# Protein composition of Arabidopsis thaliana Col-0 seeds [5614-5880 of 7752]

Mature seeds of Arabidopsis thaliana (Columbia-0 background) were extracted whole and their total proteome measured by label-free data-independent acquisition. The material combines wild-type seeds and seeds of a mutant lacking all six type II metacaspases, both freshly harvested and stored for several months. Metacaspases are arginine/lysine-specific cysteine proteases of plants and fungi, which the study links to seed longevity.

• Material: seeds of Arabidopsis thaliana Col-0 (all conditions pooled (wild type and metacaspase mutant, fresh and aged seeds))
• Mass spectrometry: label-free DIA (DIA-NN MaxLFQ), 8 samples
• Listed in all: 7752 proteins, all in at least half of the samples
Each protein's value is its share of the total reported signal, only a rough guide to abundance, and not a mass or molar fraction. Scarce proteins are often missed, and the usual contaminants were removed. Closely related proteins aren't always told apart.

| Gene | Protein id | Description | Amount (ppm) | Found in |
| --- | --- | --- | --- | --- |
| At4g05400 | Q9M0V5 | At4g05400 | 5.9 | 8/8 |
| SBT2.2 | Q9SUN6 | Subtilisin-like protease SBT2.2 | 5.9 | 8/8 |
| MSN9.9 | Q9FL13 | At5g40190 | 5.9 | 8/8 |
| PAT1H1 | F4J077 | Protein PAT1 homolog 1 | 5.9 | 8/8 |
| KIWI | O65154 | RNA polymerase II transcriptional coactivator KIWI | 5.9 | 8/8 |
| KAO2 | Q9C5Y2 | Ent-kaurenoic acid oxidase 2 | 5.9 | 8/8 |
| FIP37 | Q9ZSZ8 | FKBP12-interacting protein of 37 kDa | 5.9 | 8/8 |
| AE7 | Q9C9G6 | Protein AE7 | 5.9 | 8/8 |
| BAK1 | Q94F62 | BRASSINOSTEROID INSENSITIVE 1-associated receptor kinase 1 | 5.9 | 8/8 |
| SOT11 | Q8RV79 | Cytosolic sulfotransferase 11 | 5.9 | 8/8 |
| LAMP1 | Q7Y228 | Probable glutamate carboxypeptidase LAMP1 | 5.9 | 8/8 |
| At2g25830 | O82314 | Probable transcriptional regulatory protein At2g25830 | 5.9 | 8/8 |
| RRP41L | A2RVK7 | Exosome complex component RRP41-like | 5.9 | 8/8 |
| TMK1 | P43298 | Receptor protein kinase TMK1 | 5.9 | 6/8 |
| ABA3 | Q9C5X8 | Molybdenum cofactor sulfurase | 5.9 | 8/8 |
| At2g16250 | C0LGK4 | Probable LRR receptor-like serine/threonine-protein kinase At2g16250 | 5.9 | 8/8 |
| At3g28220 | Q9LHA6 | AT3g28220/T19D11_3 | 5.9 | 8/8 |
| ABCG7 | Q9ZU35 | ABC transporter G family member 7 | 5.9 | 8/8 |
| At1g51560 | Q9C8K8 | Pyridoxamine 5'-phosphate oxidase family protein | 5.9 | 8/8 |
| At3g63390 | Q1H5D6 | At3g63390 | 5.9 | 8/8 |
| HSFA1B | O81821 | Heat stress transcription factor A-1b | 5.9 | 8/8 |
| LHCA4 | P27521 | Chlorophyll a-b binding protein 4, chloroplastic | 5.9 | 7/8 |
| SNX4 | F4IJE1 | Phox domain-containing protein | 5.9 | 8/8 |
| DL3860C | A0A1P8B527 | Adenylyl cyclase | 5.9 | 8/8 |
| CYCT1-5 | Q9FKE6 | Cyclin-T1-5 | 5.9 | 8/8 |
| FTRC | Q9SJ89 | Ferredoxin-thioredoxin reductase catalytic chain, chloroplastic | 5.9 | 8/8 |
| At3g27610 | F4IWL0 | Nucleotidylyl transferase superfamily protein | 5.9 | 8/8 |
| At4g26620 | Q8LFZ9 | Sucrase-like protein | 5.9 | 8/8 |
| EER5 | Q8GWE6 | Enhanced ethylene response protein 5 | 5.8 | 8/8 |
| TON1A | Q9FQ25 | Protein TONNEAU 1a | 5.8 | 8/8 |
| At2g44200 | O64855 | At2g44200/F6E13.34 | 5.8 | 8/8 |
| PAP20 | Q9LXI7 | Probable purple acid phosphatase 20 | 5.8 | 8/8 |
| At1g15740 | Q8H1Q4 | Leucine-rich repeat family protein | 5.8 | 8/8 |
| At4g35500 | O81783 | non-specific serine/threonine protein kinase | 5.8 | 8/8 |
| At5g41870 | Q9FJ27 | At5g41870 | 5.8 | 8/8 |
| PCP1 | A0A1P8ATC1 | WD repeat protein | 5.8 | 8/8 |
| DSPTP1B | Q9M8K7 | Dual specificity protein phosphatase 1B | 5.8 | 8/8 |
| At5g03430 | Q9LZE4 |  | 5.8 | 8/8 |
| MKD15.20 | Q9FMW7 | AT5g23340/MKD15_20 | 5.8 | 8/8 |
| At1g62610 | F4HYU4 | NAD(P)-binding Rossmann-fold superfamily protein | 5.8 | 8/8 |
| ACR11 | Q9FZ47 | ACT domain-containing protein ACR11 | 5.8 | 6/8 |
| XIW1 | Q9XI22 | Serine-threonine kinase receptor-associated protein | 5.8 | 8/8 |
| PCMP-H66 | Q9ZQE5 | Pentatricopeptide repeat-containing protein At2g15690, mitochondrial | 5.8 | 8/8 |
| GAPCP2 | Q5E924 | Glyceraldehyde-3-phosphate dehydrogenase GAPCP2, chloroplastic | 5.8 | 8/8 |
| UXT3 | Q8RXL8 | UDP-xylose transporter 3 | 5.8 | 8/8 |
| MENB | Q8GYN9 | 1,4-dihydroxy-2-naphthoyl-CoA synthase, peroxisomal | 5.8 | 8/8 |
| IBR5 | Q84JU4 | Protein-tyrosine-phosphatase IBR5 | 5.8 | 8/8 |
| SUS1 | P49040 | Sucrose synthase 1 | 5.8 | 8/8 |
| At5g14550 | A0A1P8BAB1 | Core-2/I-branching beta-1,6-N-acetylglucosaminyltransferase family protein | 5.8 | 8/8 |
| LST8-1 | Q9LV27 | Target of rapamycin complex subunit LST8-1 | 5.8 | 8/8 |
| At1g29030 | A0A1P8AUI7 | Apoptosis inhibitory protein 5 (API5) | 5.8 | 8/8 |
| At3g22850 | Q9LIL3 | Aluminum induced protein with YGL and LRDR motifs | 5.8 | 8/8 |
| At5g37590 | F4K786 | Tetratricopeptide repeat (TPR)-like superfamily protein | 5.8 | 8/8 |
| ARP9 | Q9LSW2 | Actin-related protein 9 | 5.8 | 8/8 |
| ARASP2/ARASP | O23053 | Probable membrane metalloprotease ARASP2, chloroplastic | 5.8 | 8/8 |
| At1g69890 | Q9CAS2 | Actin cross-linking protein (DUF569) | 5.8 | 8/8 |
| LUC7RL | P94088 | Arginine-aspartate-rich RNA binding protein-like | 5.8 | 8/8 |
| AVT6A | Q9LI61 | Amino acid transporter AVT6A | 5.8 | 8/8 |
| IAR1 | Q9M647 | IAA-alanine resistance protein 1 | 5.8 | 8/8 |
| MSD23.3 | F4KIV8 | Phosphatidylinositol-glycan biosynthesis class X-like protein | 5.8 | 8/8 |
| MAPDA | Q8LPL7 | N6-mAMP deaminase | 5.8 | 8/8 |
| RBL18 | Q8RXQ2 | Rhomboid-like protein 18 | 5.8 | 8/8 |
| AGD8 | Q8H100 | Probable ADP-ribosylation factor GTPase-activating protein AGD8 | 5.8 | 8/8 |
| ILL6 | Q8VYX0 | IAA-amino acid hydrolase ILR1-like 6 | 5.8 | 8/8 |
| FUT13 | Q9C8W3 | Alpha-(1,4)-fucosyltransferase | 5.8 | 8/8 |
| BRM | Q6EVK6 | ATP-dependent helicase BRM | 5.8 | 8/8 |
| ATSYTF | Q93ZM0 | AT3g18370/MYF24_8 | 5.8 | 8/8 |
| TOC90 | Q6S5G3 | Translocase of chloroplast 90, chloroplastic | 5.8 | 8/8 |
| At5g11230 | Q9LFN3 | Probable sugar phosphate/phosphate translocator At5g11230 | 5.8 | 7/8 |
| MPK12 | Q8GYQ5 | Mitogen-activated protein kinase 12 | 5.8 | 8/8 |
| ANTR4 | Q66GI9 | Probable anion transporter 4, chloroplastic | 5.8 | 8/8 |
| OVA7 | Q8RWT8 | Serine--tRNA ligase, chloroplastic/mitochondrial | 5.8 | 8/8 |
| At4g38090 | B9DG41 | AT4G38090 protein | 5.8 | 8/8 |
| At1g30910 | Q9FYH8 | F17F8.22 | 5.7 | 8/8 |
| RTNLB22 | Q8GWH5 | Reticulon-like protein B22 | 5.7 | 7/8 |
| At4g28070 | Q5XET7 | AFG1-like ATPase family protein | 5.7 | 8/8 |
| GSTU25 | Q9SHH7 | Glutathione S-transferase U25 | 5.7 | 5/8 |
| TMN6 | Q9C720 | Transmembrane 9 superfamily member 6 | 5.7 | 8/8 |
| TMK4 | Q9LK43 | Receptor-like kinase TMK4 | 5.7 | 8/8 |
| At4g27270 | Q6NQE2 | Probable NAD(P)H dehydrogenase (quinone) FQR1-like 1 | 5.7 | 8/8 |
| At5g35180 | A0A1P8BH65 | ENHANCED DISEASE RESISTANCE protein (DUF1336) | 5.7 | 8/8 |
| At1g14270 | F4HUI0 | CAAX amino terminal protease family protein | 5.7 | 8/8 |
| At3g12640 | A0A1I9LMT6 | RNA binding (RRM/RBD/RNP motifs) family protein | 5.7 | 8/8 |
| MORF1 | O49429 | Multiple organellar RNA editing factor 1, mitochondrial | 5.7 | 7/8 |
| At3g55020 | F4JF82 | Ypt/Rab-GAP domain of gyp1p superfamily protein | 5.7 | 8/8 |
| XLG3 | Q9C516 | Extra-large guanine nucleotide-binding protein 3 | 5.7 | 8/8 |
| dl4380w | O23514 | At4g16710 | 5.7 | 8/8 |
| At4g34310 | F4JKN4 | Alpha/beta-Hydrolases superfamily protein | 5.7 | 8/8 |
| PABN2 | Q9FJN9 | Polyadenylate-binding protein 2 | 5.7 | 8/8 |
| EXPA10 | Q9LDR9 | Expansin-A10 | 5.7 | 8/8 |
| PAE5 | Q9SR22 | Pectin acetylesterase 5 | 5.7 | 8/8 |
| XPT | Q9LF61 | Xylulose 5-phosphate/phosphate translocator, chloroplastic | 5.7 | 8/8 |
| MAF1 | A0A1P8BBF5 | Repressor of RNA polymerase III transcription | 5.7 | 6/8 |
| CKL13 | Q5XF24 | Casein kinase 1-like protein 13 | 5.7 | 8/8 |
| At2g10950 | Q9SKH9 | BSD domain-containing protein | 5.7 | 8/8 |
| GALAK | Q8VYG2 | Galacturonokinase | 5.7 | 8/8 |
| At5g11330 | Q9LFM4 | At5g11330 | 5.7 | 8/8 |
| NAT2 | Q94C70 | Nucleobase-ascorbate transporter 2 | 5.7 | 7/8 |
| At1g56423 | F4I543 | Uncharacterized protein | 5.7 | 8/8 |
| RCF3 | Q8W4B1 | RNA-binding KH domain-containing protein RCF3 | 5.7 | 8/8 |
| OEP21B | Q9FPG2 | Outer envelope pore protein 21B, chloroplastic | 5.7 | 8/8 |
| At4g34412 | Q6NMZ4 | At4g34412 | 5.7 | 8/8 |
| At3g01380 | A0A1I9LQ21 | GPI ethanolamine phosphate transferase 1 | 5.7 | 8/8 |
| PDIL1-5 | A3KPF5 | Protein disulfide isomerase-like 1-5 | 5.7 | 8/8 |
| FAD2 | P46313 | Delta(12)-fatty-acid desaturase | 5.7 | 8/8 |
| MUL3.6 | A0A1R7T3I7 | Nucleolar/coiled-body phosphoprotein | 5.7 | 8/8 |
| At5g15220 | Q94AC6 | AT5g15220/F8M21_110 | 5.7 | 8/8 |
| FLAP1 | Q8RWI0 | FLUCTUATING-LIGHT-ACCLIMATION protein 1, chloroplastic | 5.7 | 8/8 |
| LTL1 | Q9M8Y5 | GDSL esterase/lipase LTL1 | 5.7 | 8/8 |
| At4g10110 | Q8GW25 | At4g10100 | 5.7 | 8/8 |
| YCF54 | Q9LVM3 | Protein YCF54, chloroplastic | 5.7 | 8/8 |
| SWA1 | O82266 | Protein SLOW WALKER 1 | 5.7 | 8/8 |
| UGT72B3 | Q9LNI1 | UDP-glycosyltransferase 72B3 | 5.7 | 7/8 |
| LNP22 | Q8L766 | At4g31080 | 5.6 | 8/8 |
| MTP1 | Q9ZT63 | Metal tolerance protein 1 | 5.6 | 8/8 |
| CGF2 | Q9SLD9 | Chloroplast protein FOR GROWTH AND FERTILITY 2 | 5.6 | 8/8 |
| SCI1 | Q8GWY0 | Style cell-cycle inhibitor 1 | 5.6 | 7/8 |
| CLC2 | O04209 | Clathrin light chain 2 | 5.6 | 8/8 |
| At3g13940 | Q9LVK6 | DNA binding / DNA-directed RNA polymerase | 5.6 | 8/8 |
| rpl33 | P56796 | Large ribosomal subunit protein bL33c | 5.6 | 8/8 |
| At2g21860 | Q9SJ13 | At2g21860/F7D8.18 | 5.6 | 8/8 |
| ZIP4 | O04089 | Zinc transporter 4, chloroplastic | 5.6 | 8/8 |
| ARAC5 | Q38937 | Rac-like GTP-binding protein ARAC5 | 5.6 | 8/8 |
| SRFR1 | F4JS25 | Suppressor of RPS4-RLD 1 | 5.6 | 8/8 |
| At4g22300 | Q8GYK2 | Probable carboxylesterase SOBER1-like | 5.6 | 8/8 |
| ASHR1 | Q7XJS0 | Histone-lysine N-methyltransferase ASHR1 | 5.6 | 8/8 |
| At1g68590 | Q9SX22 | Small ribosomal subunit protein cS23z | 5.6 | 8/8 |
| NSP3 | O04318 | Thiohydroximate-O-sulfate sulfur/sulfate-lyase (nitrile-forming) NSP3 | 5.6 | 7/8 |
| PPC3 | Q84VW9 | Phosphoenolpyruvate carboxylase 3 | 5.6 | 8/8 |
| TOM6 | Q9XIA7 | Mitochondrial import receptor subunit TOM6 homolog | 5.6 | 8/8 |
| CAMTA2 | Q6NPP4 | Calmodulin-binding transcription activator 2 | 5.6 | 8/8 |
| At2g20820 | Q9FEF9 | At2g20820 | 5.6 | 8/8 |
| RH29 | O49289 | Putative DEAD-box ATP-dependent RNA helicase 29 | 5.6 | 8/8 |
| DTX27 | Q9FKQ1 | Protein DETOXIFICATION 27 | 5.6 | 8/8 |
| HSP90-4 | O03986 | Heat shock protein 90-4 | 5.6 | 8/8 |
| APUM6 | Q9C5E7 | Pumilio homolog 6, chloroplastic | 5.6 | 8/8 |
| At1g73240 | Q8LAF4 | Nucleoporin protein Ndc1-Nup protein | 5.6 | 8/8 |
| ATR3 | Q6NPS8 | NADPH-dependent diflavin oxidoreductase 1 | 5.6 | 7/8 |
| RH42 | Q8H0U8 | DEAD-box ATP-dependent RNA helicase 42 | 5.6 | 8/8 |
| At1g22440 | Q9SK87 | Alcohol dehydrogenase-like 2 | 5.6 | 6/8 |
| UGT79B9 | Q9FN28 | UDP-glycosyltransferase 79B9 | 5.6 | 8/8 |
| GFAT1 | Q9LIP9 | Glutamine--fructose-6-phosphate aminotransferase [isomerizing] 1 | 5.6 | 8/8 |
| At3g58130 | Q6DBN0 | N-acetylglucosaminylphosphatidylinositol deacetylase | 5.6 | 8/8 |
| EMB1793 | Q63Z96 | At1g76060 | 5.6 | 8/8 |
| At2g34357 | F4IHU8 | ARM repeat superfamily protein | 5.6 | 8/8 |
| At1g50570 | Q9LPS7 | At1g50570 | 5.5 | 8/8 |
| At4g32110 | Q6ID72 | At4g32110 | 5.5 | 8/8 |
| At5g65520 | Q9LSM3 | Tetratricopeptide repeat (TPR)-like superfamily protein | 5.5 | 7/8 |
| TT9 | Q8W4P9 | Protein TRANSPARENT TESTA 9 | 5.5 | 8/8 |
| ISPG | F4K0E8 | 4-hydroxy-3-methylbut-2-en-1-yl diphosphate synthase (ferredoxin), chloroplastic | 5.5 | 8/8 |
| VAMP713 | Q9LFP1 | Vesicle-associated membrane protein 713 | 5.5 | 8/8 |
| UBP2 | Q8W4N3 | Ubiquitin carboxyl-terminal hydrolase 2 | 5.5 | 8/8 |
| PSI3 | P0DO24 | Protein PSK SIMULATOR 3 | 5.5 | 8/8 |
| At2g20010 | Q9SL80 | Gls protein (DUF810) | 5.5 | 8/8 |
| QCR6-1 | Q0WWE3 | Cytochrome b-c1 complex subunit 6-1, mitochondrial | 5.5 | 7/8 |
| At3g04150 | Q9M8X1 | Putative germin-like protein subfamily 1 member 2 | 5.5 | 8/8 |
| At4g24930 | Q9SW33 | Thylakoid lumenal 17.9 kDa protein, chloroplastic | 5.5 | 8/8 |
| PEX3-2 | Q8S9K7 | Peroxisome biogenesis protein 3-2 | 5.5 | 8/8 |
| At4g28300 | F4JL78 | Formin-like protein (DUF1421) | 5.5 | 8/8 |
| At2g32600 | O80897 | At2g32600/T26B15.16 | 5.5 | 8/8 |
| ELD1 | Q9C9Z9 | Glycosyltransferase-like KOBITO 1 | 5.5 | 8/8 |
| CPK29 | Q8RWL2 | Calcium-dependent protein kinase 29 | 5.5 | 8/8 |
| CITRX | Q9M7X9 | Thioredoxin-like protein CITRX, chloroplastic | 5.5 | 8/8 |
| ML3 | Q9FF98 | MD-2-related lipid-recognition protein 3 | 5.5 | 8/8 |
| AST1 | Q9LRX5 | Homeodomain-like superfamily protein | 5.5 | 8/8 |
| LDL1 | Q8VXV7 | Lysine-specific histone demethylase 1 homolog 1 | 5.5 | 8/8 |
| PFK6 | Q9M076 | ATP-dependent 6-phosphofructokinase 6 | 5.5 | 8/8 |
| PYL2 | O80992 | Abscisic acid receptor PYL2 | 5.5 | 8/8 |
| ATG6 | Q9M367 | Beclin-1-like protein | 5.5 | 8/8 |
| RGTB1 | Q84J75 | Geranylgeranyl transferase type-2 subunit beta 1 | 5.5 | 8/8 |
| SAC8 | Q96328 | Phosphoinositide phosphatase SAC8 | 5.5 | 8/8 |
| ARI5 | Q8L829 | Probable E3 ubiquitin-protein ligase ARI5 | 5.5 | 8/8 |
| MDC12.25 | Q8VZP2 | C2H2-like zinc finger protein | 5.5 | 8/8 |
| PATL5 | Q9M0R2 | Patellin-5 | 5.5 | 8/8 |
| At4g38790 | Q8LD89 | ER lumen protein retaining receptor family protein | 5.5 | 8/8 |
| MVA3.2 | Q9FN84 | GPI inositol-deacylase | 5.5 | 8/8 |
| HMA1 | Q9M3H5 | Probable cadmium/zinc-transporting ATPase HMA1, chloroplastic | 5.5 | 8/8 |
| At3g15410 | F4IYR7 | Leucine-rich repeat (LRR) family protein | 5.4 | 8/8 |
| At1g11170 | A0A1P8AR12 | Lysine ketoglutarate reductase trans-splicing-like protein (DUF707) | 5.4 | 8/8 |
| RIBF1 | Q9FMW8 | FAD synthetase 1, chloroplastic | 5.4 | 8/8 |
| BIG1 | F4JSZ5 | Brefeldin A-inhibited guanine nucleotide-exchange protein 1 | 5.4 | 8/8 |
| MQN23.12 | Q9FJP7 | ENTH/VHS family protein | 5.4 | 7/8 |
| SKP1B | Q9FHW7 | SKP1-like protein 1B | 5.4 | 8/8 |
| NOF1 | Q8H1E7 | Protein NUCLEOLAR FACTOR 1 | 5.4 | 8/8 |
| NPF3.1 | Q9SX20 | Protein NRT1/ PTR FAMILY 3.1 | 5.4 | 8/8 |
| WCRKC2 | Q8VZT6 | Thioredoxin-like 3-2, chloroplastic | 5.4 | 8/8 |
| GLU1 | Q9ZNZ7 | Ferredoxin-dependent glutamate synthase 1, chloroplastic/mitochondrial | 5.4 | 8/8 |
| UBP26 | Q9SCJ9 | Ubiquitin carboxyl-terminal hydrolase 26 | 5.4 | 8/8 |
| JOX1 | Q9SRM3 | Jasmonate-induced oxygenase 1 | 5.4 | 8/8 |
| At5g62930 | Q9FM04 | GDSL esterase/lipase At5g62930 | 5.4 | 8/8 |
| ycf3 | P61843 | Photosystem I assembly protein Ycf3 | 5.4 | 7/8 |
| MSRA5 | Q9SL43 | Peptide methionine sulfoxide reductase A5 | 5.4 | 8/8 |
| ELP2 | F4I1S7 | Elongator complex protein 2 | 5.4 | 8/8 |
| At1g44414 | Q94LA6 | At1g44414 | 5.4 | 8/8 |
| RPL26B | Q9FJX2 | Large ribosomal subunit protein uL24y | 5.4 | 7/8 |
| SIZ1 | Q680Q4 | E3 SUMO-protein ligase SIZ1 | 5.4 | 8/8 |
| CCC1 | Q2UVJ5 | Cation-chloride cotransporter 1 | 5.4 | 8/8 |
| URH2 | Q8LAC4 | Probable uridine nucleosidase 2 | 5.4 | 8/8 |
| PTEN2B | Q8H106 | Phosphatidylinositol 3,4,5-trisphosphate 3-phosphatase and protein-tyrosine-phosphatase PTEN2B | 5.4 | 8/8 |
| At1g09800 | F4I2L0 | tRNA pseudouridine synthase | 5.4 | 8/8 |
| SD25 | Q8RWZ5 | G-type lectin S-receptor-like serine/threonine-protein kinase SD2-5 | 5.4 | 8/8 |
| At2g21960 | Q9SJ03 | Expressed protein | 5.4 | 8/8 |
| PER51 | Q9SZE7 | Peroxidase 51 | 5.4 | 6/8 |
| At1g53900 | A0A1P8AT54 | Translation initiation factor eIF2B subunit alpha | 5.4 | 8/8 |
| VPS20.1 | Q8GXN6 | Vacuolar protein sorting-associated protein 20 homolog 1 | 5.4 | 8/8 |
| At1g18440 | Q8GW64 | Peptidyl-tRNA hydrolase, chloroplastic | 5.4 | 8/8 |
| ARPC5A | Q9M117 | Actin-related protein 2/3 complex subunit 5A | 5.4 | 8/8 |
| UBP7 | Q84WC6 | Ubiquitin carboxyl-terminal hydrolase 7 | 5.4 | 8/8 |
| At1g73940 | Q9C9B5 | At1g73940/F2P9_19 | 5.4 | 8/8 |
| At4g35335 | F4JN00 | CMP-sialic acid transporter 4 | 5.4 | 8/8 |
| PEX19-1 | Q9SRQ3 | Peroxisome biogenesis protein 19-1 | 5.4 | 8/8 |
| At1g01350 | Q8GX84 | Zinc finger CCCH domain-containing protein 1 | 5.4 | 8/8 |
| PAP5 | Q6DBN2 | Probable plastid-lipid-associated protein 5, chloroplastic | 5.4 | 8/8 |
| GATA28 | Q8H1G0 | GATA transcription factor 28 | 5.4 | 8/8 |
| BCA2 | P42737 | Beta carbonic anhydrase 2, chloroplastic | 5.4 | 6/8 |
| MCL19.25 | A0A1P8BC43 | RNA-binding KH domain-containing protein | 5.4 | 8/8 |
| ALEU | Q8H166 | Thiol protease aleurain | 5.4 | 8/8 |
| SUVH9 | Q9T0G7 | Histone-lysine N-methyltransferase family member SUVH9 | 5.4 | 8/8 |
| OVA5 | Q9LJE2 | Lysine--tRNA ligase, chloroplastic/mitochondrial | 5.4 | 8/8 |
| At5g19580 | F4K172 | Glyoxal oxidase-related protein | 5.3 | 8/8 |
| At5g14790 | Q9LEQ9 | ARM repeat superfamily protein | 5.3 | 8/8 |
| At5g18500 | Q8LEB6 | Probable receptor-like protein kinase At5g18500 | 5.3 | 8/8 |
| At4g00750 | Q9ZPH9 | Probable methyltransferase PMT15 | 5.3 | 8/8 |
| DIT2-2 | Q9FMF8 | Dicarboxylate transporter 2.2, chloroplastic | 5.3 | 8/8 |
| At1g03280 | Q93ZW3 | TFIIE-alpha 1 | 5.3 | 8/8 |
| VOZ2 | Q9SLB9 | Transcription factor VOZ2 | 5.3 | 8/8 |
| EMB2444 | Q9ZU66 | Splicing factor 3B subunit 4 | 5.3 | 8/8 |
| KIN14A | Q9LX99 | Kinesin-like protein KIN-14A | 5.3 | 8/8 |
| At2g02780 | C0LGJ9 | Probable LRR receptor-like serine/threonine-protein kinase At2g02780 | 5.3 | 7/8 |
| MPA22.7 | A8MS56 | NAD(P)-binding Rossmann-fold superfamily protein | 5.3 | 8/8 |
| SAT3 | Q39218 | Serine acetyltransferase 3, mitochondrial | 5.3 | 8/8 |
| BIA1 | O23393 | BAHD acyltransferase BIA1 | 5.3 | 8/8 |
| MIJ24.9 | Q940G3 | Large ribosomal subunit protein mL53 | 5.3 | 7/8 |
| At5g19850 | F4K2M9 | Alpha/beta-Hydrolases superfamily protein | 5.3 | 8/8 |
| FAX4 | Q8LPG1 | Protein FATTY ACID EXPORT 4, chloroplastic | 5.3 | 7/8 |
| BSK7 | F4I3M3 | Serine/threonine-protein kinase BSK7 | 5.3 | 8/8 |
| RTE1 | F4ITL6 | Protein REVERSION-TO-ETHYLENE SENSITIVITY1 | 5.3 | 8/8 |
| GLL22 | Q1H583 | GDSL esterase/lipase 22 | 5.3 | 8/8 |
| MDAR3 | Q9SR59 | Monodehydroascorbate reductase 3 | 5.3 | 7/8 |
| MED18 | Q9SJZ6 | Mediator of RNA polymerase II transcription subunit 18 | 5.3 | 8/8 |
| TMN10 | Q8RWW1 | Transmembrane 9 superfamily member 10 | 5.3 | 8/8 |
| At2g25620 | Q9SLA1 | Probable protein phosphatase 2C 22 | 5.3 | 8/8 |
| At1g01730 | Q9LQ83 | T1N6.14 protein | 5.3 | 8/8 |
| GDPD6 | Q9SD81 | Glycerophosphodiester phosphodiesterase GDPD6 | 5.3 | 8/8 |
| At1g09520 | O80535 | At1g09520/F14J9_18 | 5.3 | 8/8 |
| SCPL31 | O04084 | Serine carboxypeptidase-like 31 | 5.3 | 8/8 |
| TRM4B | Q8L601 | S-adenosyl-L-methionine-dependent methyltransferases superfamily protein | 5.2 | 8/8 |
| At1g31850 | Q9C6S7 | Probable methyltransferase PMT20 | 5.2 | 8/8 |
| At1g62060 | O04573 | UPF0540 protein At1g62060 | 5.2 | 7/8 |
| RH28 | Q9ZRZ8 | DEAD-box ATP-dependent RNA helicase 28 | 5.2 | 8/8 |
| At1g06060 | A0A1P8AV86 | LisH and RanBPM domains containing protein | 5.2 | 8/8 |
| XI-I | Q0WPU1 | Myosin-15 | 5.2 | 8/8 |
| AMT1-1 | P54144 | Ammonium transporter 1 member 1 | 5.2 | 8/8 |
| GHS1 | A0A1I9LRJ3 | Ribosomal protein S21 family protein | 5.2 | 5/8 |
| CDC25 | Q8GY31 | Dual specificity phosphatase Cdc25 | 5.2 | 8/8 |
| CKB1 | P40228 | Casein kinase II subunit beta-1 | 5.2 | 8/8 |
| LSM1A | Q945P8 | Sm-like protein LSM1A | 5.2 | 8/8 |
| NAC014 | B5X570 | NAC domain-containing protein 14 | 5.2 | 8/8 |
| NOT2A | A8MR45 | NOT2 / NOT3 / NOT5 family | 5.2 | 8/8 |
| ATG8I | Q9LRP7 | Autophagy-related protein 8i | 5.2 | 8/8 |
| ADF6 | Q9ZSK2 | Actin-depolymerizing factor 6 | 5.2 | 8/8 |
| At3g04820 | Q5XVC2 | Pseudouridine synthase family protein | 5.2 | 8/8 |
| ABCI19 | Q3EDJ0 | ABC transporter I family member 19 | 5.2 | 8/8 |
| HRD1B | Q6NPT7 | ERAD-associated E3 ubiquitin-protein ligase HRD1B | 5.2 | 8/8 |
| At1g09380 | Q8GXB4 | WAT1-related protein At1g09380 | 5.2 | 8/8 |
| AFB2 | Q9LW29 | Protein AUXIN SIGNALING F-BOX 2 | 5.2 | 8/8 |
| HCF173 | Q8W4D6 | Protein HIGH CHLOROPHYLL FLUORESCENCE PHENOTYPE 173, chloroplastic | 5.2 | 8/8 |